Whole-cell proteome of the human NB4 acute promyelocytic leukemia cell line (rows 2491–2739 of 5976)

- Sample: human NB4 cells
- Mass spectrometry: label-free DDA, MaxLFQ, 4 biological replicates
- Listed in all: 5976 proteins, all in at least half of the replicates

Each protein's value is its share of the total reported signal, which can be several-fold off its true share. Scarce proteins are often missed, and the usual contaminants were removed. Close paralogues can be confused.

| rank | gene | name | abundance (ppm) |
| --- | --- | --- | --- |
| 2491 | SCO2 | Protein SCO2 homolog, mitochondrial | 43 |
| 2492 | DDX41 | Probable ATP-dependent RNA helicase DDX41 | 43 |
| 2493 | TAPBP | Tapasin | 43 |
| 2494 | RPRD1A | Regulation of nuclear pre-mRNA domain-containing protein 1A | 43 |
| 2495 | NQO1 | NAD(P)H dehydrogenase [quinone] 1 | 43 |
| 2496 | INTS4 | Integrator complex subunit 4 | 43 |
| 2497 | TOR1AIP2 | Torsin-1A-interacting protein 2 | 43 |
| 2498 | LEO1 | RNA polymerase-associated protein LEO1 | 43 |
| 2499 | IRS2 | Insulin receptor substrate 2 | 43 |
| 2500 | NDRG3 | Protein NDRG3 | 43 |
| 2501 | RBM22 | Pre-mRNA-splicing factor RBM22 | 43 |
| 2502 | RNASE2 | Non-secretory ribonuclease | 43 |
| 2503 | DHX8 | ATP-dependent RNA helicase DHX8 | 43 |
| 2504 | LCLAT1 | Lysocardiolipin acyltransferase 1 | 43 |
| 2505 | NAPG | Gamma-soluble NSF attachment protein | 43 |
| 2506 | GOLM1 | Golgi membrane protein 1 | 43 |
| 2507 | FAHD1 | Oxaloacetate tautomerase FAHD1, mitochondrial | 43 |
| 2508 | POLRMT | DNA-directed RNA polymerase, mitochondrial | 43 |
| 2509 | THOC3 | THO complex subunit 3 | 43 |
| 2510 | TACC1 | Transforming acidic coiled-coil-containing protein 1 | 43 |
| 2511 | WRNIP1 | ATPase WRNIP1 | 43 |
| 2512 | CEP43 | Centrosomal protein 43 | 43 |
| 2513 | TMX3 | Protein disulfide-isomerase TMX3 | 43 |
| 2514 | EZH2 | Histone-lysine N-methyltransferase EZH2 | 43 |
| 2515 | NDUFA2 | NADH dehydrogenase [ubiquinone] 1 alpha subcomplex subunit 2 | 43 |
| 2516 | LTN1 | E3 ubiquitin-protein ligase listerin | 43 |
| 2517 | CTNND1 | Catenin delta-1 | 43 |
| 2518 | CARM1 | Histone-arginine methyltransferase CARM1 | 43 |
| 2519 | USP19 | Ubiquitin carboxyl-terminal hydrolase 19 | 43 |
| 2520 | RHOT2 | Mitochondrial Rho GTPase 2 | 42 |
| 2521 | RRP15 | RRP15-like protein | 42 |
| 2522 | RUFY1 | RUN and FYVE domain-containing protein 1 | 42 |
| 2523 | SHMT1 | Serine hydroxymethyltransferase, cytosolic | 42 |
| 2524 | MRPL50 | Large ribosomal subunit protein mL50 | 42 |
| 2525 | CBL | E3 ubiquitin-protein ligase CBL | 42 |
| 2526 | EXOSC9 | Exosome complex component RRP45 | 42 |
| 2527 | ZNRD2 | Protein ZNRD2 | 42 |
| 2528 | MRPS16 | Small ribosomal subunit protein bS16m | 42 |
| 2529 | CHMP5 | Charged multivesicular body protein 5 | 42 |
| 2530 | BPTF | Nucleosome-remodeling factor subunit BPTF | 42 |
| 2531 | SCO1 | Protein SCO1 homolog, mitochondrial | 42 |
| 2532 | MRI1 | Methylthioribose-1-phosphate isomerase | 42 |
| 2533 | FTL | Ferritin light chain | 42 |
| 2534 | ATRX | Transcriptional regulator ATRX | 42 |
| 2535 | TLE3 | Transducin-like enhancer protein 3 | 42 |
| 2536 | PSMG2 | Proteasome assembly chaperone 2 | 42 |
| 2537 | LSM12 | Protein LSM12 | 42 |
| 2538 | MBOAT7 | Membrane-bound acylglycerophosphatidylinositol O-acyltransferase MBOAT7 | 42 |
| 2539 | MEF2D | Myocyte-specific enhancer factor 2D | 42 |
| 2540 | ADD3 | Gamma-adducin | 42 |
| 2541 | NFKB2 | Nuclear factor NF-kappa-B p100 subunit | 42 |
| 2542 | PREB | Guanine nucleotide-exchange factor SEC12 | 42 |
| 2543 | ALKBH5 | RNA demethylase ALKBH5 | 42 |
| 2544 | HOOK3 | Protein Hook homolog 3 | 42 |
| 2545 | KIAA1143 | Uncharacterized protein KIAA1143 | 42 |
| 2546 | PSME3IP1 | PSME3-interacting protein | 42 |
| 2547 | RLIG1 | RNA ligase 1 | 42 |
| 2548 | PCYT1A | Choline-phosphate cytidylyltransferase A | 42 |
| 2549 | COA7 | Cytochrome c oxidase assembly factor 7 | 42 |
| 2550 | NIBAN1 | Protein Niban 1 | 42 |
| 2551 | PPP1R2/PPP1R2B | Protein phosphatase inhibitor 2 | 42 |
| 2552 | STK17B | Serine/threonine-protein kinase 17B | 42 |
| 2553 | CA8 | Carbonic anhydrase-related protein | 42 |
| 2554 | PPP1R18 | Phostensin | 42 |
| 2555 | RPRD2 | Regulation of nuclear pre-mRNA domain-containing protein 2 | 42 |
| 2556 | ATP6V1G1 | V-type proton ATPase subunit G 1 | 42 |
| 2557 | BAX | Apoptosis regulator BAX | 42 |
| 2558 | MRPS25 | Small ribosomal subunit protein mS25 | 42 |
| 2559 | VPS16 | Vacuolar protein sorting-associated protein 16 homolog | 42 |
| 2560 | BRCC3 | Lys-63-specific deubiquitinase BRCC36 | 42 |
| 2561 | URB2 | Unhealthy ribosome biogenesis protein 2 homolog | 42 |
| 2562 | NDUFB7 | NADH dehydrogenase [ubiquinone] 1 beta subcomplex subunit 7 | 42 |
| 2563 | ZC3H13 | Zinc finger CCCH domain-containing protein 13 | 42 |
| 2564 | CD2AP | CD2-associated protein | 41 |
| 2565 | MGST3 | Glutathione S-transferase 3, mitochondrial | 41 |
| 2566 | DHFR | Dihydrofolate reductase | 41 |
| 2567 | PPP4C | Serine/threonine-protein phosphatase 4 catalytic subunit | 41 |
| 2568 | PIK3R1 | Phosphatidylinositol 3-kinase regulatory subunit alpha | 41 |
| 2569 | PPP1CC | Serine/threonine-protein phosphatase PP1-gamma catalytic subunit | 41 |
| 2570 | GPHN | Gephyrin | 41 |
| 2571 | TXN2 | Thioredoxin, mitochondrial | 41 |
| 2572 | WDR46 | WD repeat-containing protein 46 | 41 |
| 2573 | INF2 | Inverted formin-2 | 41 |
| 2574 | NUP37 | Nucleoporin Nup37 | 41 |
| 2575 | HSBP1 | Heat shock factor-binding protein 1 | 41 |
| 2576 | CES1 | Liver carboxylesterase 1 | 41 |
| 2577 | LGALS3 | Galectin-3 | 41 |
| 2578 | CD151 | CD151 antigen | 41 |
| 2579 | PPP1R14B | Protein phosphatase 1 regulatory subunit 14B | 41 |
| 2580 | CLPP | ATP-dependent Clp protease proteolytic subunit, mitochondrial | 41 |
| 2581 | CCNT1 | Cyclin-T1 | 41 |
| 2582 | NEK9 | Serine/threonine-protein kinase Nek9 | 41 |
| 2583 | TUBB4A | Tubulin beta-4A chain | 41 |
| 2584 | SETD3 | Actin-histidine N-methyltransferase | 41 |
| 2585 | OXA1L | Mitochondrial inner membrane protein OXA1L | 41 |
| 2586 | ASPH | Aspartyl/asparaginyl beta-hydroxylase | 41 |
| 2587 | CASP8 | Caspase-8 | 41 |
| 2588 | EMC8 | ER membrane protein complex subunit 8 | 41 |
| 2589 | AKAP1 | A-kinase anchor protein 1, mitochondrial | 41 |
| 2590 | TAX1BP1 | Tax1-binding protein 1 | 41 |
| 2591 | GHITM | Growth hormone-inducible transmembrane protein | 41 |
| 2592 | POLR1F | DNA-directed RNA polymerase I subunit RPA43 | 41 |
| 2593 | ZNG1B | Zinc-regulated GTPase metalloprotein activator 1B | 41 |
| 2594 | EXOSC8 | Exosome complex component RRP43 | 41 |
| 2595 | MLH1 | DNA mismatch repair protein Mlh1 | 41 |
| 2596 | NUSAP1 | Nucleolar and spindle-associated protein 1 | 41 |
| 2597 | ATXN2 | Ataxin-2 | 41 |
| 2598 | ARMC10 | Armadillo repeat-containing protein 10 | 41 |
| 2599 | ASF1B | Histone chaperone ASF1B | 40 |
| 2600 | TNKS1BP1 | 182 kDa tankyrase-1-binding protein | 40 |
| 2601 | TBCD | Tubulin-specific chaperone D | 40 |
| 2602 | ZEB2 | Zinc finger E-box-binding homeobox 2 | 40 |
| 2603 | SMARCA2 | SWI/SNF-related matrix-associated actin-dependent regulator of chromatin subfamily A member 2 | 40 |
| 2604 | POLA1 | DNA polymerase alpha catalytic subunit | 40 |
| 2605 | KLHL6 | Kelch-like protein 6 | 40 |
| 2606 | NOM1 | Nucleolar MIF4G domain-containing protein 1 | 40 |
| 2607 | IREB2 | Iron-responsive element-binding protein 2 | 40 |
| 2608 | SNTB1 | Beta-1-syntrophin | 40 |
| 2609 | NDUFB9 | NADH dehydrogenase [ubiquinone] 1 beta subcomplex subunit 9 | 40 |
| 2610 | PNO1 | RNA-binding protein PNO1 | 40 |
| 2611 | PGM3 | Phosphoacetylglucosamine mutase | 40 |
| 2612 | ARFIP1 | Arfaptin-1 | 40 |
| 2613 | PIK3CD | Phosphatidylinositol 4,5-bisphosphate 3-kinase catalytic subunit delta isoform | 40 |
| 2614 | UBE2T | Ubiquitin-conjugating enzyme E2 T | 40 |
| 2615 | TXNRD2 | Thioredoxin reductase 2, mitochondrial | 40 |
| 2616 | CDC42BPA | Serine/threonine-protein kinase MRCK alpha | 40 |
| 2617 | CKS2 | Cyclin-dependent kinases regulatory subunit 2 | 40 |
| 2618 | CISD1 | CDGSH iron-sulfur domain-containing protein 1 | 40 |
| 2619 | ARRB2 | Beta-arrestin-2 | 40 |
| 2620 | DMAC1 | Distal membrane-arm assembly complex protein 1 | 40 |
| 2621 | TIA1 | Cytotoxic granule associated RNA binding protein TIA1 | 40 |
| 2622 | YARS2 | Tyrosine--tRNA ligase, mitochondrial | 40 |
| 2623 | PPP1R10 | Serine/threonine-protein phosphatase 1 regulatory subunit 10 | 40 |
| 2624 | AP2S1 | AP-2 complex subunit sigma | 40 |
| 2625 | PCF11 | Pre-mRNA cleavage complex 2 protein Pcf11 | 40 |
| 2626 | NDC80 | Kinetochore protein NDC80 homolog | 40 |
| 2627 | NIF3L1 | NIF3-like protein 1 | 40 |
| 2628 | ISG15 | Ubiquitin-like protein ISG15 | 40 |
| 2629 | BLM | RecQ-like DNA helicase BLM | 40 |
| 2630 | SH3GL1 | Endophilin-A2 | 40 |
| 2631 | MAP7D3 | MAP7 domain-containing protein 3 | 40 |
| 2632 | PRKAG1 | 5'-AMP-activated protein kinase subunit gamma-1 | 40 |
| 2633 | TM9SF4 | Transmembrane 9 superfamily member 4 | 40 |
| 2634 | UPF3B | Regulator of nonsense transcripts 3B | 40 |
| 2635 | TIMM10 | Mitochondrial import inner membrane translocase subunit Tim10 | 40 |
| 2636 | SNF8 | Vacuolar-sorting protein SNF8 | 40 |
| 2637 | DCP1A | mRNA-decapping enzyme 1A | 40 |
| 2638 | STAM | Signal transducing adapter molecule 1 | 39 |
| 2639 | GABARAPL2 | Gamma-aminobutyric acid receptor-associated protein-like 2 | 39 |
| 2640 | DPM1 | Dolichol-phosphate mannosyltransferase subunit 1 | 39 |
| 2641 | RPIA | Ribose-5-phosphate isomerase | 39 |
| 2642 | QRICH1 | Transcriptional regulator QRICH1 | 39 |
| 2643 | ARL3 | ADP-ribosylation factor-like protein 3 | 39 |
| 2644 | APLP2 | Amyloid beta precursor like protein 2 | 39 |
| 2645 | NBEAL2 | Neurobeachin-like protein 2 | 39 |
| 2646 | UBR7 | Putative E3 ubiquitin-protein ligase UBR7 | 39 |
| 2647 | AVEN | Cell death regulator Aven | 39 |
| 2648 | STAMBP | STAM-binding protein | 39 |
| 2649 | RANBP9 | Ran-binding protein 9 | 39 |
| 2650 | BCAT2 | Branched-chain-amino-acid aminotransferase, mitochondrial | 39 |
| 2651 | WDR33 | pre-mRNA 3' end processing protein WDR33 | 39 |
| 2652 | DCAF13 | DDB1- and CUL4-associated factor 13 | 39 |
| 2653 | NDUFAF4 | NADH dehydrogenase [ubiquinone] 1 alpha subcomplex assembly factor 4 | 39 |
| 2654 | LSS | Lanosterol synthase | 39 |
| 2655 | RRP8 | Ribosomal RNA-processing protein 8 | 39 |
| 2656 | WDR26 | WD repeat-containing protein 26 | 39 |
| 2657 | PPM1B | Protein phosphatase 1B | 39 |
| 2658 | XPO4 | Exportin-4 | 39 |
| 2659 | ANAPC5 | Anaphase-promoting complex subunit 5 | 39 |
| 2660 | ARAP1 | Arf-GAP with Rho-GAP domain, ANK repeat and PH domain-containing protein 1 | 39 |
| 2661 | UPF2 | Regulator of nonsense transcripts 2 | 39 |
| 2662 | DIS3L2 | DIS3-like exonuclease 2 | 38 |
| 2663 | MRPL47 | Large ribosomal subunit protein uL29m | 38 |
| 2664 | MMUT | Methylmalonyl-CoA mutase, mitochondrial | 38 |
| 2665 | COQ8A | Atypical kinase COQ8A, mitochondrial | 38 |
| 2666 | IST1 | IST1 homolog | 38 |
| 2667 | SMAP2 | Stromal membrane-associated protein 2 | 38 |
| 2668 | MRPL43 | Large ribosomal subunit protein mL43 | 38 |
| 2669 | VPS13A | Intermembrane lipid transfer protein VPS13A | 38 |
| 2670 | PPIL3 | Peptidyl-prolyl cis-trans isomerase-like 3 | 38 |
| 2671 | TTC4 | Tetratricopeptide repeat protein 4 | 38 |
| 2672 | GMDS | GDP-mannose 4,6 dehydratase | 38 |
| 2673 | GTF2B | Transcription initiation factor IIB | 38 |
| 2674 | ECI1 | Enoyl-CoA delta isomerase 1, mitochondrial | 38 |
| 2675 | RAB5A | Ras-related protein Rab-5A | 38 |
| 2676 | VPS18 | Vacuolar protein sorting-associated protein 18 homolog | 38 |
| 2677 | VWA8 | von Willebrand factor A domain-containing protein 8 | 38 |
| 2678 | NDUFB5 | NADH dehydrogenase [ubiquinone] 1 beta subcomplex subunit 5, mitochondrial | 38 |
| 2679 | TRIM33 | E3 ubiquitin-protein ligase TRIM33 | 38 |
| 2680 | MTM1 | Myotubularin | 38 |
| 2681 | MRPL4 | Large ribosomal subunit protein uL4m | 38 |
| 2682 | MRPS18B | Small ribosomal subunit protein mS40 | 38 |
| 2683 | CCDC51 | Mitochondrial potassium channel | 38 |
| 2684 | TASOR | Protein TASOR | 38 |
| 2685 | ARPP19 | cAMP-regulated phosphoprotein 19 | 38 |
| 2686 | AARS2 | Alanine--tRNA ligase, mitochondrial | 38 |
| 2687 | PI4KA | Phosphatidylinositol 4-kinase alpha | 38 |
| 2688 | VAC14 | Protein VAC14 homolog | 38 |
| 2689 | SDF2 | Stromal cell-derived factor 2 | 38 |
| 2690 | ORC2 | Origin recognition complex subunit 2 | 38 |
| 2691 | LRCH3 | DISP complex protein LRCH3 | 38 |
| 2692 | BACC1 | BPTF-associated chromatin complex component 1 | 38 |
| 2693 | UBE2V2 | Ubiquitin-conjugating enzyme E2 variant 2 | 38 |
| 2694 | PPFIA1 | Liprin-alpha-1 | 38 |
| 2695 | THOC6 | THO complex subunit 6 | 38 |
| 2696 | SIPA1 | Signal-induced proliferation-associated protein 1 | 38 |
| 2697 | DYSF | Dysferlin | 37 |
| 2698 | CAPN2 | Calpain-2 catalytic subunit | 37 |
| 2699 | CHD1 | Chromodomain-helicase-DNA-binding protein 1 | 37 |
| 2700 | UTP3 | Something about silencing protein 10 | 37 |
| 2701 | ZNF143 | Zinc finger protein 143 | 37 |
| 2702 | ISCU | Iron-sulfur cluster assembly enzyme ISCU | 37 |
| 2703 | SFXN3 | Sideroflexin-3 | 37 |
| 2704 | PEPD | Xaa-Pro dipeptidase | 37 |
| 2705 | SRGAP2 | SLIT-ROBO Rho GTPase-activating protein 2 | 37 |
| 2706 | ANAPC7 | Anaphase-promoting complex subunit 7 | 37 |
| 2707 | RNF214 | RING finger protein 214 | 37 |
| 2708 | DRAP1 | Dr1-associated corepressor | 37 |
| 2709 | TNFAIP8 | Tumor necrosis factor alpha-induced protein 8 | 37 |
| 2710 | DNAJC5 | DnaJ homolog subfamily C member 5 | 37 |
| 2711 | CDK13 | Cyclin-dependent kinase 13 | 37 |
| 2712 | HAUS7 | HAUS augmin-like complex subunit 7 | 37 |
| 2713 | SRGN | Serglycin | 37 |
| 2714 | CD38 | ADP-ribosyl cyclase/cyclic ADP-ribose hydrolase 1 | 37 |
| 2715 | CTDSPL2 | CTD small phosphatase-like protein 2 | 37 |
| 2716 | POGZ | Pogo transposable element with ZNF domain | 37 |
| 2717 | AGO2 | Protein argonaute-2 | 37 |
| 2718 | NBN | Nibrin | 37 |
| 2719 | SLBP | Histone RNA hairpin-binding protein | 37 |
| 2720 | PBK | Lymphokine-activated killer T-cell-originated protein kinase | 37 |
| 2721 | CUTC | Copper homeostasis protein cutC homolog | 37 |
| 2722 | ZMYM2 | Zinc finger MYM-type protein 2 | 37 |
| 2723 | UNG | Uracil-DNA glycosylase | 37 |
| 2724 | MAX | Protein max | 37 |
| 2725 | C2CD5 | C2 domain-containing protein 5 | 37 |
| 2726 | BUD23 | 18S rRNA (guanine-N(7))-methyltransferase | 37 |
| 2727 | LNPK | Endoplasmic reticulum junction formation protein lunapark | 37 |
| 2728 | GPX7 | Glutathione peroxidase 7 | 37 |
| 2729 | SREK1 | Splicing regulatory glutamine/lysine-rich protein 1 | 37 |
| 2730 | LSM2 | U6 snRNA-associated Sm-like protein LSm2 | 37 |
| 2731 | EED | Polycomb protein EED | 37 |
| 2732 | ERCC2 | General transcription and DNA repair factor IIH helicase subunit XPD | 36 |
| 2733 | OSTC | Oligosaccharyltransferase complex subunit OSTC | 36 |
| 2734 | RALGAPA2 | Ral GTPase-activating protein subunit alpha-2 | 36 |
| 2735 | PUM2 | Pumilio homolog 2 | 36 |
| 2736 | METTL13 | eEF1A lysine and N-terminal methyltransferase | 36 |
| 2737 | SLC25A19 | Mitochondrial thiamine pyrophosphate carrier | 36 |
| 2738 | VPS33A | Vacuolar protein sorting-associated protein 33A | 36 |
| 2739 | IKBKG | NF-kappa-B essential modulator | 36 |